**Danio rerio psmd11b – 26S proteasome non-ATPase regulatory subunit 11B [F1QGH9]**

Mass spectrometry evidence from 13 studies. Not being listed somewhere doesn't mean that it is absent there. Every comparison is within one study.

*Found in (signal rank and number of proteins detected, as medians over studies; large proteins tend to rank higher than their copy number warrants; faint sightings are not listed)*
* larval trunk | rank 270 of 5700 (1 study)
* testis | rank 270 of 1100 (1 study)
* retina | rank 320 of 1300 (1 study)
* larva | rank 690 of 6000 (1 study)
* gastrointestinal tract | rank 370 of 1700 (1 study)
* PAC2 cells | rank 730 of 6400 (1 study)
* atrium | rank 1100 of 5300 (1 study)
* ventricle | rank 1100 of 5000 (1 study)
* sperm | rank 1200 of 4700 (1 study)
* brain | rank 560 of 800 (1 study)
* embryo | rank 1800 of 7700 (1 study)
* eye | rank 1400 of 2700 (1 study)
* endothelial cells | rank 1200 of 2000 (1 study)
* liver | rank 2400 of 5200 (1 study)